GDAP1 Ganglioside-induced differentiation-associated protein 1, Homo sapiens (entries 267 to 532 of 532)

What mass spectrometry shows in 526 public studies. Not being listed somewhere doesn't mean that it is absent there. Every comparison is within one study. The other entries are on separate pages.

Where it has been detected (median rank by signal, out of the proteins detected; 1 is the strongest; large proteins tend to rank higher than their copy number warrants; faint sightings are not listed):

  MOLT-4 cells | no. 3800 of 6100 (1 study)
  ARPE-19 cells | no. 4400 of 8300 (1 study)
  DU145 cells | no. 3800 of 6200 (2 studies, 3200 to 4400)
  HL-60 cells | no. 3700 of 5900 (1 study)
  H4 cells | no. 3500 of 5100 (1 study)
  cervical squamous cell carcinoma cells | no. 3900 of 6300 (1 study)
  MCF10A cells | no. 4200 of 7400 (3 studies, 3100 to 5000)
  HaCaT cells (Homo sapiens with Human alphaherpesvirus 1) | no. 3700 of 5800 (1 study)
  Huh7 cells (Homo sapiens with Severe acute respiratory syndrome coronavirus 2) | no. 4300 of 7600 (1 study)
  293T cells | no. 4300 of 7600 (1 study)
  EBC-1 cells | no. 4200 of 7100 (1 study)
  SK-MEL-2 cells | no. 4000 of 6600 (1 study)
  293T cells (Homo sapiens with Severe acute respiratory syndrome coronavirus 2) | no. 4400 of 7600 (1 study)
  KG-1a cells | no. 3900 of 6000 (1 study)
  U2OS cells | no. 4300 of 7200 (8 studies, middle half 3900 to 4700)
  mesenchymal stem cells | no. 4200 of 6800 (1 study)
  cultured cancer cells | no. 4700 of 8300 (1 study)
  giant cell tumor of bone cells | no. 4300 of 7000 (1 study)
  foreskin fibroblasts | no. 4400 of 7200 (1 study)
  NCI-H1568 cells | no. 4500 of 7200 (1 study)
  NCI-H929 cells | no. 4900 of 8500 (1 study)
  MCF7 and T47D cells | no. 4600 of 7400 (1 study)
  lung tumor | no. 4400 of 6800 (2 studies, 4300 to 4500)
  LPS141 cells | no. 4400 of 6600 (1 study)
  TEX cells | no. 4400 of 6800 (1 study)
  NCI-H1975 cells | no. 4800 of 7900 (1 study)
  cancer-associated fibroblasts | no. 4300 of 6400 (1 study)
  pancreatic tumor | no. 4900 of 8200 (2 studies, 4000 to 5900)
  enteroids | no. 4300 of 6300 (1 study)
  PANC-1 cells | no. 4900 of 8200 (2 studies, 4300 to 5600)
  MDA-MB-231 cells | no. 5000 of 8300 (2 studies, 4800 to 5100)
  MIA PaCa-2 cells | no. 4800 of 7800 (2 studies, 4500 to 5100)
  kidney tubular epithelial cells | no. 5200 of 9200 (1 study)
  PSN1 cells | no. 5200 of 8900 (1 study)
  lung endothelial cells | no. 5100 of 8500 (1 study)
  GAMG cells | no. 4600 of 7000 (2 studies, 4300 to 5000)
  K562 cells | no. 5000 of 7900 (2 studies, 4900 to 5000)
  liver metastasis | no. 4700 of 7000 (1 study)
  lentoid bodies | no. 5200 of 8700 (1 study)
  fibroblasts | no. 4900 of 7600 (1 study)
  HT-29 cells | no. 5300 of 8600 (2 studies, 4300 to 6300)
  IMR-90 cells | no. 5000 of 7500 (1 study)
  KBM-7 cells | no. 5000 of 7500 (1 study)
  OCI-Ly1 cells | no. 5100 of 7900 (1 study)
  kidney endothelial cells | no. 5400 of 8500 (1 study)
  SNU-C5 cells | no. 5200 of 8000 (1 study)
  SNU-C5 cells (Homo sapiens with Escherichia coli) | no. 5600 of 9100 (1 study)
  ovarian tumor | no. 5100 of 7300 (1 study)
  LS1034 cells | no. 5500 of 7900 (1 study)
  lymphoma cell lines | no. 6200 of 9100 (1 study)

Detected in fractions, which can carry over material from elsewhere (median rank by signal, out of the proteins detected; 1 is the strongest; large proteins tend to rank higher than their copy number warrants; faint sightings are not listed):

  cerebral cortex, sarkosyl-insoluble fraction | no. 32 of 1800 (1 study)
  substantia nigra, synaptosomes | no. 110 of 1100 (1 study)
  SH-SY5Y cells, mitochondria | no. 230 of 3000 (1 study)
  neuroblastoma xenograft, plasma membrane | no. 300 of 4300 (1 study)
  Kelly cells, plasma membrane | no. 280 of 3400 (1 study)
  NBL-S cells, plasma membrane | no. 340 of 4800 (1 study)
  IMR-5 cells, plasma membrane | no. 340 of 4500 (1 study)
  HCT116 cells, mitochondria | no. 280 of 2700 (1 study)
  iPSC-derived cortical neurons, insoluble fraction | no. 330 of 3200 (1 study)
  cerebral cortex, synaptosomes | no. 190 of 840 (1 study)
  NB-EBC1 cells, plasma membrane | no. 460 of 5000 (1 study)
  angular gyrus, Sarkosyl-soluble fraction | no. 430 of 4000 (1 study)
  middle frontal gyrus, membranes | no. 290 of 1700 (1 study)
  NLF cells, plasma membrane | no. 480 of 4300 (1 study)
  substantia nigra, neuromelanin granules | no. 330 of 1800 (1 study)
  cingulate gyrus, sarkosyl-insoluble fraction | no. 270 of 1100 (1 study)
  cerebral cortex, synaptoneurosomes | no. 610 of 5400 (1 study)
  brain white matter, myelin | no. 570 of 4600 (1 study)
  brain, extracellular matrix | no. 300 of 1200 (1 study)
  SH-SY5Y cells, plasma membrane | no. 580 of 4600 (1 study)
  hippocampus, RIPA buffer extract | no. 550 of 4200 (1 study)
  spinal cord, synaptoneurosomes | no. 640 of 5500 (1 study)
  SK-N-BE(2)-C cells, plasma membrane | no. 610 of 4900 (1 study)
  induced pluripotent stem cells, mitochondria-enriched membranes | no. 510 of 3300 (1 study)
  retina, RIPA buffer extract | no. 630 of 4600 (1 study)
  NCI-H358 tumoroids, extracellular matrix extract | no. 490 of 2500 (1 study)
  fetal cortex cerebroids, insoluble extracellular matrix fraction | no. 510 of 2500 (1 study)
  SK-N-AS cells, plasma membrane | no. 680 of 4400 (1 study)
  iPSC-derived motor neurons, synaptosomes | no. 610 of 3300 (1 study)
  lung adenocarcinoma cell lines, membranes | no. 520 of 2200 (1 study)
  NGP cells, plasma membrane | no. 850 of 5500 (1 study)
  U2OS cells, mitochondria-enriched membranes | no. 790 of 3900 (1 study)
  HEK293T cells, mitochondria | no. 680 of 2800 (3 studies, 600 to 790)
  U2OS cells, mitochondrial membranes | no. 800 of 3600 (1 study)
  hippocampus, lysis buffer extract | no. 940 of 4300 (1 study)
  HAP1 cells, mitochondria | no. 790 of 2700 (1 study)

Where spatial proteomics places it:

  mitochondrion | NCI-H1568 cells, NCI-H1975 cells, NCI-H2009 cells, NCI-H727 cells, Flp-In 293 cells, MRC-5 cells, fibroblasts, U2OS cells, liver, HEK293 cells, iNeurons, A549 cells

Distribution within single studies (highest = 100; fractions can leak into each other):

  biliary tract cancer cell lines 100, prostate cancer cell lines 63, pleura cancer cell lines 50, autonomic ganglia cancer cell lines 47, down to endometrium cancer cell lines 15
  LCC2 cells 100, HCC1937 cells 63, HCC1569 cells 49, SK-BR-3 cells 43, down to HCC70 cells 30
  MCF7 cells 100, HCC38 cells 73, SUM149PT cells 58, T47D cells 46, down to CAL-51 cells 29
  HCC1937 cells 100, HCC2157 cells 84, HCC1599 cells 80, SUM185PE cells 70, down to MDA-MB-468 cells 33
  cortical neurons 100, induced pluripotent stem cells 15, neural progenitor cells 10
  induced pluripotent stem cells 100, embryoid bodies 48, foreskin fibroblasts 36
  induced pluripotent stem cells 100, RKO cells 91, HT-29 cells 10
  embryonic stem cells 100, embryoid bodies 80, foreskin fibroblasts 49
  KG-1 cells 100, RS4;11 cells 58, KG-1a cells 32, MV4-11 cells 26, down to Mono-Mac-6 cells 8
  G-361 cells 100, SK-MEL-3 cells 86, A375 cells 60, SH-4 cells 49, down to RPMI-7951 cells 21
  MOLT-13 cells 100, BE-13 cells 85, CCRF-SB cells 83, MOLT-14 cells 78, down to NALM-6 cells 9
  TT cells 100, KYSE-270 cells 40, SU.86.86 cells 36, COR-L24 cells 24
  induced pluripotent stem cells 100, iPSC-derived endothelial cells 15
  SK-N-AS cells 100, Jurkat cells 63, HEK293T cells 32, CAL-33 cells 12
  HepG2 cells 100, PLC/PRF/5 cells 52, HuH-1 cells 42, HLF cells 36, down to HuH-6 cells 5
  NCI-H2030 cells 100, SK-MEL-147 cells 69, SK-MEL-2 cells 53, A431 cells 38, down to K562 cells 10
  HepG2 cells 100, PLC/PRF/5 cells 52, HuH-1 cells 42, HLF cells 35, down to Huh-6 cells 5

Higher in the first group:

  22Rv1 prostate cancer cells vs benign RWPE-1 cells, both in MEM [human 22Rv1 prostate cancer cells vs human RWPE-1 benign prostate epithelial cells]: 7.2-fold (n=3)
  4 Gy ionizing radiation vs unirradiated, both PRDX6 knockdown [human A549 lung carcinoma cells]: 1.9-fold (n=3)
  DZNep vs vehicle, mock-infected [primary normal human bronchial epithelial cells (NHBE) grown in culture]: 1.9-fold (n=6)
  day 25 vs day 0 of differentiation [human cerebral organoids derived from stem cells]: 1.7-fold (n=4)
  day 43 vs day 0 of differentiation [human cerebral organoids derived from stem cells]: 1.8-fold (n=4)
  day 70 vs day 0 of differentiation [human cerebral organoids derived from stem cells]: 2.2-fold (n=4)
  day 120 vs day 0 of differentiation [human cerebral organoids derived from stem cells]: 2-fold (n=4)
  neurons vs neural progenitor cells [cortical neurons differentiated from human induced pluripotent stem cells vs neural progenitor cells differentiated from human induced pluripotent stem cells]: 8.9-fold (n=6)
  cortical organoids (IDMA medium) vs undifferentiated iPSCs [10-week cortical organoids differentiated from human induced pluripotent stem cells vs human induced pluripotent stem cells (UCLiOO017-A-1 line)]: 5.7-fold (n=3)
  cortical organoids (BrainPhys medium) vs undifferentiated iPSCs [10-week cortical organoids differentiated from human induced pluripotent stem cells vs human induced pluripotent stem cells (UCLiOO017-A-1 line)]: 6.9-fold (n=3)
  p62 knockdown vs control shRNA [cultured human cancer cells carrying mutant p53 R273H]: 1.8-fold (n=2)
  p53 and p62 double knockdown vs control shRNA [cultured human cancer cells carrying mutant p53 R273H]: 1.7-fold (n=2)
  14 days of differentiation (PBS) vs undifferentiated [human neural stem cells differentiated in culture for 14 days vs human neural stem cells in culture]: 3.2-fold (n=3)
  30 days of differentiation vs undifferentiated stem cells [human neocortex-derived neuroepithelial stem cell cultures]: 4.1-fold (n=3)
  60 days of differentiation vs undifferentiated stem cells [human neocortex-derived neuroepithelial stem cell cultures]: 4.8-fold (n=3)
  90 days of differentiation vs undifferentiated stem cells [human neocortex-derived neuroepithelial stem cell cultures]: 5.7-fold (n=3)
  120 days of differentiation vs undifferentiated stem cells [human neocortex-derived neuroepithelial stem cell cultures]: 9.7-fold (n=2)
  doxycycline-induced EWSR1-ERG knockdown vs untreated [human EW-3 Ewing sarcoma cells with doxycycline-inducible EWSR1-ERG shRNA]: 1.7-fold (n=3)
  5 µM DDI199 (48 h) vs untreated [patient-derived GNS166 glioma stem cells]: 3-fold (n=3)
  5 µM FRB44 vs untreated [patient-derived GNS166 glioma stem cells cultured as adherent neural stem cell cultures]: 3.6-fold (n=4)
  5 µM FRB56 vs untreated [patient-derived GNS166 glioma stem cells cultured as adherent neural stem cell cultures]: 3.9-fold (n=4)
  YRDC knockdown vs control knockdown, both in high threonine medium [human GSC456 glioblastoma stem cells]: 1.9-fold (n=4)
  gefitinib-resistant HCC827/GR vs parental HCC827 [human HCC827 lung adenocarcinoma cells]: 2.5-fold (n=3)
  TGFB1 (10 ng/mL, 48 h) vs untreated [human HCCLM3 hepatocellular carcinoma cells]: 2-fold (n=3)
  E326K GCase overexpression vs empty vector [human Flp-In T-REx HEK293 cells inducibly expressing V5-FLAG-tagged GCase or empty vector]: 1.6-fold (n=2)
  YME1L siRNA vs control siRNA, in wild type [mitochondria isolated from human HEK293 cells]: 1.7-fold (n=3)
  SDHA knockout vs control [human HEK293 cells]: 2-fold (n=3)
  hypoxia (1% O2, 1 week) vs normoxia (21% O2) [human HEK293 wild-type cells]: 1.7-fold (n=3)
  doxycycline-induced SPG7 E409Q vs uninduced (DMSO) [human HEK cells with inducible His-tagged SPG7]: 2-fold (n=5)
  14 days on 3D PDMS scaffolds vs day 0 [CD34-positive hematopoietic stem cells from mobilized peripheral blood of healthy donors, expanded in vitro]: 1.5-fold (n=4)
  CD44 siRNA knockdown vs control [human Hs578T breast cancer cells]: 1.3-fold (n=3)
  MERS-CoV infection (24 h) vs mock [human Huh7 hepatoma cells]: 1.4-fold (n=3)
  Inflachromene (5 days) vs untreated [proliferative early-passage human IMR90 lung fibroblasts]: 1.6-fold (n=3)
  serum starvation (0.01% FBS, 1 day) vs complete medium [proliferative early-passage human IMR90 lung fibroblasts]: 1.7-fold (n=3)
  Ngn2-induced neurons (18 days) vs hiPSCs [human hiPSC-derived Ngn2-induced neurons vs human hiPSCs]: 5.9-fold (n=2)
  differentiation time point 10 vs time point 1 [human iPSC-derived NGN2-induced glutamatergic neurons]: 4.1-fold (n=2)
  day 4 vs day 0 of neuronal differentiation [H9 human embryonic stem cells differentiating into induced neurons by NGN2 induction]: 1.9-fold (n=2)
  day 6 vs day 0 of neuronal differentiation [H9 human embryonic stem cells differentiating into induced neurons by NGN2 induction]: 2.5-fold (n=2)
  day 8 vs day 0 of neuronal differentiation [H9 human embryonic stem cells differentiating into induced neurons by NGN2 induction]: 3.4-fold (n=2)
  day 10 vs day 0 of neuronal differentiation [H9 human embryonic stem cells differentiating into induced neurons by NGN2 induction]: 4.1-fold (n=2); this study has 2 more such comparisons
  9 days of differentiation vs undifferentiated iPSCs [human iPSC-derived NGN2-induced glial-free excitatory neurons (igNeurons) differentiated from iPSCs]: 5.3-fold (n=3)
  day 21 vs day 15 of differentiation [human iPSC-derived NGN2-induced glial-free excitatory neurons (igNeurons) differentiated from iPSCs]: 1.8-fold (n=3)
  day 40 neurons vs undifferentiated iPSCs [human iPSC-derived NGN2-induced glial-free excitatory neurons (igNeurons) differentiated from iPSCs]: 7.3-fold (n=3)
  day 7 of neuronal induction vs undifferentiated iPSCs [human iPSC-derived cells carrying doxycycline-inducible NGN2, cultured feeder-free]: 5.5-fold (n=3)
  day 14 of neuronal induction vs undifferentiated iPSCs [human iPSC-derived cells carrying doxycycline-inducible NGN2, cultured feeder-free]: 7.2-fold (n=3)
  iPSC 201B7 vs parental dermal fibroblasts [human induced pluripotent stem cells 201B7 vs human dermal fibroblasts HDF1388 in culture]: 3-fold (n=3)
  passage 0 vs day 17 of differentiation [human induced pluripotent stem cells differentiated into keratinocytes in culture]: 1.7-fold (n=5)
  day 3 of neuronal differentiation vs undifferentiated iPSCs [human KOLF2.1J iPSCs differentiated into neurons in culture]: 2.2-fold (n=5)
  day 7 of neuronal differentiation vs undifferentiated iPSCs [human KOLF2.1J iPSCs differentiated into neurons in culture]: 8.6-fold (n=5)
  day 10 of neuronal differentiation vs undifferentiated iPSCs [human KOLF2.1J iPSCs differentiated into neurons in culture]: 8.5-fold (n=5)
  day 14 of neuronal differentiation vs undifferentiated iPSCs [human KOLF2.1J iPSCs differentiated into neurons in culture]: 9.6-fold (n=5); this study has 2 more such comparisons
  day 3 vs day 0 of doxycycline-induced NGN3 differentiation [human NGN3-inducible iPSC-derived neurons (NGN3m line) differentiated in culture]: 2.1-fold (n=3)
  day 5 vs day 0 of doxycycline-induced NGN3 differentiation [human NGN3-inducible iPSC-derived neurons (NGN3m line) differentiated in culture]: 6-fold (n=3)
  day 5 vs day 3 of doxycycline-induced NGN3 differentiation [human NGN3-inducible iPSC-derived neurons (NGN3m line) differentiated in culture]: 2.8-fold (n=3)
  apical-out suspension culture vs Matrigel culture, both in differentiation medium for 6 days [human jejunal enteroids derived from adult stem cells]: 1.5-fold (n=4)
  differentiation day 4 (96 h) vs proliferating myoblasts (day -1) [immortalized human KM155C25 skeletal muscle satellite cells]: 1.3-fold (n=3)
  hepatocellular carcinoma tumor vs adjacent non-tumor tissue [liver tissue from patients with hepatocellular carcinoma]: 2.9-fold (n=124)
  lymphocyte-rich hepatocellular carcinoma vs adjacent normal tissue [formalin-fixed paraffin-embedded liver tissue from patients with hepatocellular carcinoma]: quantified only in lymphocyte-rich HCC (n=13)
  LNCaP prostate cancer cells vs benign RWPE-1 cells, both in MEM [human LNCaP prostate cancer cells vs human RWPE-1 benign prostate epithelial cells]: 3.8-fold (n=3)
  compound T (48 h) vs DMSO [human LNCaP cells]: 1.7-fold (n=3)
  day 15 of differentiation vs day 0, wild type [human LUHMES cells differentiated towards neurons in culture]: 24-fold (n=3)
  large cell neuroendocrine carcinoma vs adenocarcinoma [early-stage non-small cell lung cancer tumours]: 2.4-fold (n=10)
  long-term estrogen-deprived (LTED) vs parental, both serum-starved and unstimulated [human MCF7 breast cancer cells]: 7.8-fold (n=3)
  long-term estrogen-deprived (LTED) cells in their own estrogen-free medium vs parental cells in normal medium [human MCF7 breast cancer cells]: 6.9-fold (n=3)
  long-term estrogen deprivation vs parental regular medium [human MCF7 breast cancer cells]: 6.8-fold (n=3)
  palbociclib (7 days) vs DMSO, in serum-containing medium [human MDA-MB-231 breast cancer cells]: 1.7-fold (n=2)
  palbociclib (7 days) vs DMSO, serum-free medium for the last 24 h [human MDA-MB-231 breast cancer cells]: 1.5-fold (n=3)
  hydroxychloroquine vs water control [human MIA PaCa-2 pancreatic cancer cells]: quantified only in HCQ (n=3)
  differentiation time point 10 vs time point 1 [human iPSC-derived patterned motor neurons]: 6.6-fold (n=2)
  day 21 neural stem cells vs day 0 iPSCs [3D neural stem cell spheroids derived from human SBAD2 iPSCs by neural induction vs human SBAD2 induced pluripotent stem cells]: 1.7-fold (n=5)
  RMC-7977 (168 h) vs DMSO [human PANC-1 pancreatic cancer cells]: 1.7-fold (n=3)
  500 nM brequinar (7 days) vs DMSO [human PaTu-8902 pancreatic cancer cells]: 1.6-fold (n=3)
  5 uM brequinar (7 days) vs DMSO [human PaTu-8902 pancreatic cancer cells]: 1.6-fold (n=3)
  5 uM brequinar (24 h) vs DMSO [human PaTu-8988T pancreatic cancer cells]: 1.6-fold (n=3)
  PC3 prostate cancer cells vs benign RWPE-1 cells, both in MEM [human PC3 prostate cancer cells vs human RWPE-1 benign prostate epithelial cells]: 5.9-fold (n=3)
  day 3 vs day 0 of neuronal induction, 2D culture [human ReNcell neural stem cells differentiated into neurons]: 2.1-fold (n=2)
  day 8 vs day 0 of neuronal induction, 2D culture [human ReNcell neural stem cells differentiated into neurons]: 3.1-fold (n=2)
  day 18 vs day 0 of neuronal induction, 2D culture [human ReNcell neural stem cells differentiated into neurons]: 3.1-fold (n=2)
  day 3 vs day 0 of neuronal induction, 3D culture [human ReNcell neural stem cells differentiated into neurons]: 1.8-fold (n=2); this study has 2 more such comparisons
  differentiated vs undifferentiated, wild type [human SH-SY5Y neuroblastoma cells]: 2.3-fold (n=3)
  retinoic acid in 10% FBS for 6 days vs undifferentiated [human SH-SY5Y neuroblastoma cells]: 3.3-fold (n=3)
  retinoic acid then retinoic acid plus TPA in 10% FBS for 6 days vs undifferentiated [human SH-SY5Y neuroblastoma cells]: 1.7-fold (n=3)
  retinoic acid in 3% FBS for 6 days vs undifferentiated [human SH-SY5Y neuroblastoma cells]: 2.3-fold (n=3)
  differentiation for 10 days vs undifferentiated, wild type [human SH-SY5Y neuroblastoma cells]: 2.7-fold (n=3)
  SW620 vs SW480 cells [human SW620 colorectal adenocarcinoma cells vs human SW480 colorectal adenocarcinoma cells]: 1.5-fold (n=3)
  2% DMSO vs N2B27 medium without DMSO [human naive pluripotent stem cells differentiated in 2D culture toward trophectoderm]: 1.7-fold
  temozolomide for 6 days vs untreated [human U251 glioblastoma cells under continuous temozolomide treatment]: 2.2-fold (n=5)
  temozolomide for 10 days vs untreated [human U251 glioblastoma cells under continuous temozolomide treatment]: 1.9-fold (n=5)
  temozolomide for 13 days vs untreated [human U251 glioblastoma cells under continuous temozolomide treatment]: 1.6-fold (n=5)
  TBXT-inhibiting DARPin D4 vs control DARPin E3_5, both with non-targeting sgRNA [human UM-Chor1 chordoma cells expressing Cas9]: 1.8-fold (n=3)
  TBXT-inhibiting DARPin D4 vs control DARPin E3_5, both with IGFBP3 knockout [human UM-Chor1 chordoma cells expressing Cas9]: 1.7-fold (n=3)
  100 mM ethanol for 48 h vs untreated [human VL-17A cells (HepG2 derivative overexpressing alcohol dehydrogenase and CYP2E1)]: 1.6-fold (n=5)
  TA shRNA knockdown vs no knockdown, both with doxycycline for 9 days [human WaGa Merkel cell carcinoma cells]: 1.9-fold (n=3)
  TA shRNA knockdown vs wild type (10 days) [human WaGa Merkel cell carcinoma cells]: 1.6-fold (n=3)

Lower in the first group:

  long-term zinc treatment vs untreated [human 22Rv1 prostate cancer cells]: 3.7-fold (n=3)
  SARS-CoV-2 infection vs mock, both vehicle-treated [primary normal human bronchial epithelial cells (NHBE) grown in culture]: 4.1-fold (n=6)
  differentiated cells vs stem cells [differentiated epithelial cells of human colon organoids grown in vitro vs stem cells of human colon organoids grown in vitro]: 2-fold (n=3)
  goblet cells vs stem cells [goblet cells of human colon organoids grown in vitro vs stem cells of human colon organoids grown in vitro]: 1.7-fold (n=3)
  FBL knockdown vs scrambled control, 96 h [cultured human cells]: 1.3-fold (n=3)
  embryoid bodies vs iPSCs [embryoid bodies differentiated from human hi12 iPSCs vs human hi12 induced pluripotent stem cells]: 2.1-fold (n=3)
  BRG1 knockout after 8 months vs early time point [human HCT116 colorectal cancer cells]: 1.5-fold (n=2)
  MFN2-FLAG re-expression vs MFN2 knockout [human HEK293 cells]: 1.6-fold (n=5)
  induced hepatocytes vs iPSCs, both control [induced hepatocytes differentiated from human iPSCs in culture vs human induced pluripotent stem cells]: 2.3-fold (n=5)
  day 1 vs day 0 of neuronal differentiation [H9 human embryonic stem cells differentiating into induced neurons by NGN2 induction]: 1.5-fold (n=2)
  day 15 vs day 9 of differentiation [human iPSC-derived NGN2-induced glial-free excitatory neurons (igNeurons) differentiated from iPSCs]: 1.5-fold (n=3)
  iPSC-derived endothelial cells (day 21) vs undifferentiated iPSCs [human iPSC-derived endothelial cells vs human induced pluripotent stem cells]: 6.3-fold (n=3)
  day 17 of differentiation vs day 0 [human induced pluripotent stem cells differentiated into keratinocytes in culture]: 2.7-fold (n=5)
  day 7 of differentiation vs day 0 iPSCs [human Ff-I01 iPSCs differentiated into hepatocyte-like cells in 2D culture]: 1.4-fold (n=3)
  day 9 of differentiation vs day 0 iPSCs [human Ff-I01 iPSCs differentiated into hepatocyte-like cells in 2D culture]: 2-fold (n=3)
  day 11 of differentiation vs day 0 iPSCs [human Ff-I01 iPSCs differentiated into hepatocyte-like cells in 2D culture]: 2.2-fold (n=3)
  day 13 of differentiation vs day 0 iPSCs [human Ff-I01 iPSCs differentiated into hepatocyte-like cells in 2D culture]: 1.9-fold (n=3)
  day 21 of differentiation vs day 0 iPSCs [human Ff-I01 iPSCs differentiated into hepatocyte-like cells in 2D culture]: 1.4-fold (n=3)
  long-term zinc treatment vs untreated [human PC-3 prostate cancer cells]: 3.2-fold (n=3)
  doxycycline-induced EWSR1-FLI1 knockdown vs untreated [human RH-1 Ewing sarcoma cells with doxycycline-inducible EWSR1-FLI1 shRNA]: 1.6-fold (n=3)
  CPSF6 knockdown vs non-silencing control, both at 37 °C [human U-2 OS osteosarcoma cells]: 1.7-fold (n=4)
  CPSF6 knockdown vs non-silencing control, both at 32 °C [human U-2 OS osteosarcoma cells]: quantified only in control 32 °C (n=4)
  CPSF6 knockdown vs non-silencing control, both at 39 °C [human U-2 OS osteosarcoma cells]: 1.7-fold (n=4)
  32 °C vs 37 °C in CPSF6 knockdown cells [human U-2 OS osteosarcoma cells]: quantified only in CPSF6 KD 37 °C (n=4)

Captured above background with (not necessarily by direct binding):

  FLAG-TOM20 pull-down vs control pull-down [anti-FLAG pull-downs of mitochondria from human HEK293 Flp-In T-REx cells]: 21-fold (n=4)
  EGFP-MAST1 truncation mast27 pull-down vs EGFP alone [GFP-Trap pull-downs from human HEK293 cells overexpressing EGFP-tagged constructs]: 9.9-fold (n=3)
  EGFP-MAST1 truncation mast116 pull-down vs EGFP alone [GFP-Trap pull-downs from human HEK293 cells overexpressing EGFP-tagged constructs]: 11-fold (n=3)
  EGFP-MAST1 truncation mast168 pull-down vs EGFP alone [GFP-Trap pull-downs from human HEK293 cells overexpressing EGFP-tagged constructs]: 14-fold (n=3)
  active ARL5A (Q70L) bait vs BioID2 alone [NeutrAvidin pull-downs of biotinylated proteins from human HEK293T cells expressing mitochondria-targeted BioID2 fusions]: quantified only in ARL5A active (n=3)
  active ARL5B (Q70L) bait vs BioID2 alone [NeutrAvidin pull-downs of biotinylated proteins from human HEK293T cells expressing mitochondria-targeted BioID2 fusions]: quantified only in ARL5B active (n=3)
  TOMM22-FLAG pull-down vs empty vector control [anti-FLAG pull-downs from mitochondria of human HEK293T cells]: 32-fold (n=3)
  TOMM22-FLAG pull-down vs empty vector pull-down [anti-FLAG pull-downs from mitochondria of human HEK293T cells]: 88-fold (n=4)
  TOMM22-FLAG pull-down vs empty vector pull-down, both after tBu-PhoX crosslinking [anti-FLAG pull-downs from mitochondria of human HEK293T cells]: 46-fold (n=5)
  AFG3L2-His pull-down vs cells without His-tagged bait [anti-His pull-downs from human HEK293T Flp-In T-REx cells after DSP cross-linking and digitonin lysis]: 3.8-fold (n=4)
  AFG3L2 E408Q-His pull-down vs cells without His-tagged bait [anti-His pull-downs from human HEK293T Flp-In T-REx cells after DSP cross-linking and digitonin lysis]: 3.9-fold (n=4)
  APEX2-ULK1-K46I vs APEX2 alone, both tethered to mitochondria [APEX2 proximity-labelling streptavidin pull-downs from human U2OS Flp-In T-REx cells expressing mitochondria-anchored FRB-FIS1]: 5.4-fold (n=3)

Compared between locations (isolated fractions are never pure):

  late vs early endosomes, infected without amphotericin B [Homo sapiens A549 cells]: 1.7-fold lower (n=3)
  density fraction 4 (endo-lysosomal-enriched EVs) vs fraction 1 (plasma membrane-enriched EVs) [extracellular vesicles isolated by density gradient from postmortem brain tissue of individuals with Alzheimer's disease]: 1.7-fold higher (n=8)
  density fraction 7 (mitochondria-enriched EVs) vs fraction 4 (endo-lysosomal-enriched EVs) [extracellular vesicles isolated by density gradient from postmortem brain tissue of individuals with Alzheimer's disease]: 2.9-fold higher (n=8)
  density fraction 8 vs fraction 1 [extracellular vesicles isolated by density gradient from postmortem brain tissue of individuals with Alzheimer's disease]: 8.8-fold higher (n=5)
  nucleus vs cytosol, resting cells [Homo sapiens CD4+ T cells]: 9.4-fold higher (n=3)
  membrane/organelle fraction vs cytosol, resting cells [Homo sapiens CD4+ T cells]: 6.8-fold higher (n=3)
  fibroblasts vs iPSCs [Homo sapiens]: 2.7-fold lower (n=3)
  foreskin fibroblasts vs H9 embryonic stem cells [Homo sapiens]: 2-fold lower (n=3)
  HCT116 vs HCT15 cells, both with BSA vehicle [Homo sapiens]: 2.1-fold higher (n=6)
  HepG2 cells vs PH5CH hepatocytes [Homo sapiens]: 11-fold higher (n=3)
  HLE cells vs PH5CH hepatocytes [Homo sapiens]: 3.8-fold higher (n=3)
  HT-29 cells vs iPSCs [Homo sapiens]: 9-fold lower (n=3)
  HUVECs vs iPSCs [Homo sapiens]: quantified only in iPSC (n=3)
  hiPS cells vs HEK293 cells, both carrying inducible KRAB-dCas9 [Homo sapiens]: 5.3-fold higher (n=3)
  neurites vs somata, wild-type ZNF804A [Homo sapiens iPSC-derived cortical neurons]: 1.7-fold lower (n=5)
  hSYN1::dTomato+ neurons vs SOX2::EGFP+ progenitors at day 40 [Homo sapiens]: 2.6-fold higher (n=3)
  hSYN1::dTomato+ neurons vs SOX2::EGFP+ progenitors at day 60 [Homo sapiens]: 2.2-fold higher (n=3)
  hSYN1::dTomato+ neurons vs SOX2::EGFP+ progenitors at day 90 [Homo sapiens]: 1.9-fold higher (n=3)
  hSYN1::dTomato+ neurons vs SOX2::EGFP+ progenitors at day 120 [Homo sapiens]: 1.7-fold higher (n=3)
  ductal organoids vs exocrine tissue [Homo sapiens]: 8.7-fold lower (n=2)
  islets vs exocrine tissue, non-pregnant [Homo sapiens]: 4.6-fold higher (n=6)
  white matter vs cortex in control brain [laser-microdissected formalin-fixed post-mortem human brain tissue]: 3.1-fold lower (n=3)

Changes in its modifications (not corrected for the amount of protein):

  K188 acetylation (Q8TB36): MS-275 (3 µM, 24 h) vs untreated [human HAP1 cells]: 1.4-fold higher (n=3)
  K195 acetylation (Q8TB36): MS-275 (3 µM, 24 h) vs untreated [human HAP1 cells]: 1.3-fold higher (n=3)
  S11 phosphorylation (Q8TB36): MRTX1257 (24 h) vs DMSO [human NCI-H358 lung cancer cells]: 1.3-fold higher (n=4)
  S11 phosphorylation (Q8TB36): long-term estrogen-deprived (LTED) vs parental, both serum-starved and unstimulated [human MCF7 breast cancer cells]: 9.4-fold higher (n=3)
  S11 phosphorylation (Q8TB36): long-term estrogen-deprived (LTED) cells in their own estrogen-free medium vs parental cells in normal medium [human MCF7 breast cancer cells]: 9-fold higher (n=3)
  S11 phosphorylation (Q8TB36): DYRK1A(WT)-SFB overexpression vs parental [human RPE-1 retinal pigment epithelial cells]: 2.9-fold higher (n=4)
  S11 phosphorylation (Q8TB36): kinase-dead DYRK1A(K188R)-SFB vs wild-type DYRK1A-SFB overexpression [human RPE-1 retinal pigment epithelial cells]: 2.7-fold lower (n=4)
  S11 phosphorylation (Q8TB36): MRTX1257 (72 h) vs DMSO [human SW837 colorectal cancer cells]: 1.6-fold higher (n=4)
  S169 phosphorylation (Q8TB36): 10% serum (10 min) vs untreated [human DLD-1 cells]: 55-fold higher (n=4)
  S346 phosphorylation (Q8TB36): 10% serum (10 min) vs untreated [human BT-474 cells]: 13-fold lower (n=4)